== Cycloheximide for 9 hours versus untreated culture in early mouse embryos ==

Early mouse embryos were cultured for 9 hours with or without cycloheximide, a translation elongation inhibitor. Proteins lower under cycloheximide are those the embryo normally makes during this window, or short-lived proteins whose pool cannot be replaced.

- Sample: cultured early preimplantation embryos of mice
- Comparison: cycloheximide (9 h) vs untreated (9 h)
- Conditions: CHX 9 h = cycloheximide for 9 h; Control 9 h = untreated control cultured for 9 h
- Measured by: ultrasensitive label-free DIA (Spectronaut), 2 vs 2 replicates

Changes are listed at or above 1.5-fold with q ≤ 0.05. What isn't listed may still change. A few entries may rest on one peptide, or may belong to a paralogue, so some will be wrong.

Of 4344 proteins tested, 39 were higher and 65 lower in “CHX 9 h” than in “Control 9 h”.

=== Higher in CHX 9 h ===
{"gene": "Tonsl", "name": "Tonsoku-like protein", "factor": "9.2×"}
{"gene": "Brpf1", "name": "Peregrin", "factor": "9×"}
{"gene": "Zc3h12c", "name": "Probable ribonuclease ZC3H12C", "factor": "6×"}
{"gene": "Rpl36a", "name": "Large ribosomal subunit protein eL42", "factor": "5.6×"}
{"gene": "Hmga2", "name": "High mobility group protein HMGI-C", "factor": "5.5×"}
{"gene": "Rpl29", "name": "Large ribosomal subunit protein eL29", "factor": "4.7×"}
{"gene": "Sypl1", "name": "Synaptophysin-like protein 1", "factor": "4.6×"}
{"gene": "Surf6", "name": "Surfeit locus protein 6", "factor": "4×"}
{"gene": "Smndc1", "name": "Survival of motor neuron-related-splicing factor 30", "factor": "4×"}
{"gene": "Syngr3", "name": "Synaptogyrin-3", "factor": "3.9×"}
{"gene": "Atp5if1", "name": "ATPase inhibitor, mitochondrial", "factor": "3.8×"}
{"gene": "Akap9", "name": "A-kinase anchor protein 9", "factor": "3.6×"}
{"gene": "Atp5f1e", "name": "ATP synthase F(1) complex subunit epsilon, mitochondrial", "factor": "3.5×"}
{"gene": "Mpc1", "name": "Mitochondrial pyruvate carrier 1", "factor": "3.3×"}
{"gene": "Gar1", "name": "H/ACA ribonucleoprotein complex subunit 1", "factor": "3.1×"}
{"gene": "Tsen54", "name": "tRNA-splicing endonuclease subunit Sen54", "factor": "3×"}
{"gene": "Ubac1", "name": "Ubiquitin-associated domain-containing protein 1", "factor": "2.8×"}
{"gene": "Znf771", "name": "Zinc finger protein 771", "factor": "2.8×"}
{"gene": "Dazl", "name": "Deleted in azoospermia-like", "factor": "2.8×"}
{"gene": "Sumo3", "name": "Small ubiquitin-related modifier 3", "factor": "2.7×"}
{"gene": "Chmp4b", "name": "Charged multivesicular body protein 4b", "factor": "2.7×"}
{"gene": "Mycbp", "name": "c-Myc-binding protein", "factor": "2.7×"}
{"gene": "Cltb", "name": "Clathrin light chain B", "factor": "2.6×"}
{"gene": "Bloc1s3", "name": "Biogenesis of lysosome-related organelles complex 1 subunit 3", "factor": "2.6×"}
{"gene": "Gfer", "name": "FAD-linked sulfhydryl oxidase ALR", "factor": "2.3×"}
{"gene": "Ints1", "name": "Integrator complex subunit 1", "factor": "2.3×"}
{"gene": "Gldc", "name": "Glycine dehydrogenase (decarboxylating), mitochondrial", "factor": "2.3×"}
{"gene": "Atg12", "name": "Ubiquitin-like protein ATG12", "factor": "2.2×"}
{"gene": "Q9D454", "name": "Uncharacterized protein CXorf49 homolog", "factor": "2.2×"}
{"gene": "Rpl34", "name": "Large ribosomal subunit protein eL34", "factor": "2.2×"}
{"gene": "Spen", "name": "Msx2-interacting protein", "factor": "2.2×"}
{"gene": "Eif4enif1", "name": "Eukaryotic translation initiation factor 4E transporter", "factor": "2.2×"}
{"gene": "Lsr", "name": "Lipolysis-stimulated lipoprotein receptor", "factor": "2.1×"}
{"gene": "Tbca", "name": "Tubulin-specific chaperone A", "factor": "2.1×"}
{"gene": "Igf2bp2", "name": "Insulin-like growth factor 2 mRNA-binding protein 2", "factor": "2.1×"}
{"gene": "Lsm6", "name": "U6 snRNA-associated Sm-like protein LSm6", "factor": "2×"}
{"gene": "Rpl26", "name": "Large ribosomal subunit protein uL24", "factor": "1.9×"}
{"gene": "Ndufb11", "name": "NADH dehydrogenase [ubiquinone] 1 beta subcomplex subunit 11, mitochondrial", "factor": "1.9×"}
{"gene": "Aldh4a1", "name": "Delta-1-pyrroline-5-carboxylate dehydrogenase, mitochondrial", "factor": "1.7×"}

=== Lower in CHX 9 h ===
{"gene_name": "Zc3h3", "protein": "Zinc finger CCCH domain-containing protein 3", "factor": "21×"}
{"gene_name": "H1-1", "protein": "Histone H1.1", "factor": "20×"}
{"gene_name": "Hpf1", "protein": "Histone PARylation factor 1", "factor": "13×"}
{"gene_name": "Nkiras1", "protein": "NF-kappa-B inhibitor-interacting Ras-like protein 1", "factor": "8.4×"}
{"gene_name": "Trim75", "protein": "Tripartite motif-containing protein 75", "factor": "6.3×"}
{"gene_name": "Klhl8", "protein": "Kelch-like protein 8", "factor": "5.8×"}
{"gene_name": "Cenpe", "protein": "Centromere-associated protein E", "factor": "5.3×"}
{"gene_name": "Aurka", "protein": "Aurora kinase A", "factor": "4.9×"}
{"gene_name": "Parp12", "protein": "Protein mono-ADP-ribosyltransferase PARP12", "factor": "4.4×"}
{"gene_name": "Ube2s", "protein": "Ubiquitin-conjugating enzyme E2 S", "factor": "4.3×"}
{"gene_name": "Phf1", "protein": "PHD finger protein 1", "factor": "4.3×"}
{"gene_name": "Yap1", "protein": "Transcriptional coactivator YAP1", "factor": "4.2×"}
{"gene_name": "Ptges3", "protein": "Prostaglandin E synthase 3", "factor": "4×"}
{"gene_name": "Dnal4", "protein": "Dynein axonemal light chain 4", "factor": "4×"}
{"gene_name": "Bcl7c", "protein": "B-cell CLL/lymphoma 7 protein family member C", "factor": "3.9×"}
{"gene_name": "Helq", "protein": "Helicase POLQ-like", "factor": "3.9×"}
{"gene_name": "Med15", "protein": "Mediator of RNA polymerase II transcription subunit 15", "factor": "3.8×"}
{"gene_name": "Tpx2", "protein": "Targeting protein for Xklp2", "factor": "3.5×"}
{"gene_name": "Raly", "protein": "RNA-binding protein Raly", "factor": "3.5×"}
{"gene_name": "Polr2c", "protein": "DNA-directed RNA polymerase II subunit RPB3", "factor": "3.4×"}
{"gene_name": "Foxo3", "protein": "Forkhead box protein O3", "factor": "3.2×"}
{"gene_name": "Sdc1", "protein": "Syndecan-1", "factor": "3.2×"}
{"gene_name": "Zfyve21", "protein": "Zinc finger FYVE domain-containing protein 21", "factor": "3.2×"}
{"gene_name": "Ptbp1", "protein": "Polypyrimidine tract-binding protein 1", "factor": "3×"}
{"gene_name": "Znf706", "protein": "Zinc finger protein 706", "factor": "3×"}
{"gene_name": "Aurkc", "protein": "Aurora kinase C", "factor": "2.9×"}
{"gene_name": "Btg4", "protein": "Protein BTG4", "factor": "2.9×"}
{"gene_name": "Eed", "protein": "Polycomb protein EED", "factor": "2.9×"}
{"gene_name": "Cttnbp2nl", "protein": "CTTNBP2 N-terminal-like protein", "factor": "2.9×"}
{"gene_name": "Ccndbp1", "protein": "Cyclin-D1-binding protein 1", "factor": "2.8×"}
{"gene_name": "Mcm3ap", "protein": "Germinal-center associated nuclear protein", "factor": "2.8×"}
{"gene_name": "Ice1", "protein": "Little elongation complex subunit 1", "factor": "2.7×"}
{"gene_name": "Cbx2", "protein": "Chromobox protein homolog 2", "factor": "2.7×"}
{"gene_name": "Dusp14", "protein": "Dual specificity protein phosphatase 14", "factor": "2.7×"}
{"gene_name": "Crnkl1", "protein": "Crooked neck-like protein 1", "factor": "2.7×"}
{"gene_name": "Maea", "protein": "E3 ubiquitin-protein transferase MAEA", "factor": "2.6×"}
{"gene_name": "Vps72", "protein": "Vacuolar protein sorting-associated protein 72 homolog", "factor": "2.5×"}
{"gene_name": "Rbm38", "protein": "RNA-binding protein 38", "factor": "2.5×"}
{"gene_name": "Rfpl4a", "protein": "Ret finger protein-like 4A", "factor": "2.5×"}
{"gene_name": "Ankrd17", "protein": "Ankyrin repeat domain-containing protein 17", "factor": "2.5×"}
{"gene_name": "Syf2", "protein": "Pre-mRNA-splicing factor SYF2", "factor": "2.5×"}
{"gene_name": "Tet3", "protein": "Methylcytosine dioxygenase TET3", "factor": "2.5×"}
{"gene_name": "Dctd", "protein": "Deoxycytidylate deaminase", "factor": "2.4×"}
{"gene_name": "Atxn2l", "protein": "Ataxin-2-like protein", "factor": "2.4×"}
{"gene_name": "Accsl", "protein": "Probable inactive 1-aminocyclopropane-1-carboxylate synthase-like protein 2", "factor": "2.3×"}
{"gene_name": "Oog3", "protein": "Oogenesin-3", "factor": "2.3×"}
{"gene_name": "Dsn1", "protein": "Kinetochore-associated protein DSN1 homolog", "factor": "2.3×"}
{"gene_name": "Dclk2", "protein": "Serine/threonine-protein kinase DCLK2", "factor": "2.3×"}
{"gene_name": "Mbtd1", "protein": "MBT domain-containing protein 1", "factor": "2.2×"}
{"gene_name": "Prc1", "protein": "Protein regulator of cytokinesis 1", "factor": "2.2×"}
{"gene_name": "Trim11", "protein": "E3 ubiquitin-protein ligase TRIM11", "factor": "2.2×"}
{"gene_name": "Usp19", "protein": "Ubiquitin carboxyl-terminal hydrolase 19", "factor": "2.1×"}
{"gene_name": "Ccdc117", "protein": "Coiled-coil domain-containing protein 117", "factor": "2.1×"}
{"gene_name": "Myo1c", "protein": "Unconventional myosin-Ic", "factor": "2.1×"}
{"gene_name": "Ranbp9", "protein": "Ran-binding protein 9", "factor": "2.1×"}
{"gene_name": "Ctnnb1", "protein": "Catenin beta-1", "factor": "2×"}
{"gene_name": "Wtap", "protein": "Pre-mRNA-splicing regulator WTAP", "factor": "2×"}
{"gene_name": "Kdm1b", "protein": "Lysine-specific histone demethylase 1B", "factor": "2×"}
{"gene_name": "Kif2c", "protein": "Kinesin-like protein KIF2C", "factor": "2×"}
{"gene_name": "Smu1", "protein": "WD40 repeat-containing protein SMU1", "factor": "2×"}
{"gene_name": "Hmces", "protein": "Abasic site processing protein HMCES", "factor": "2×"}
{"gene_name": "P03977", "protein": "Ig kappa chain V-III region 50S10.1", "factor": "2×"}
{"gene_name": "Stard13", "protein": "StAR-related lipid transfer protein 13", "factor": "2×"}
{"gene_name": "Iqgap2", "protein": "Ras GTPase-activating-like protein IQGAP2", "factor": "1.9×"}
{"gene_name": "H2ac20", "protein": "Histone H2A type 2-C", "factor": "1.8×"}

The lower side is rich in cell-cycle and spindle proteins, including Aurka, Aurkc, Tpx2, Cenpe, Prc1 and Ube2s, along with linker histone H1.1. These are consistent with translation of stored maternal mRNAs during early cleavage. The proteins that rise are a mixed set without a clear shared function.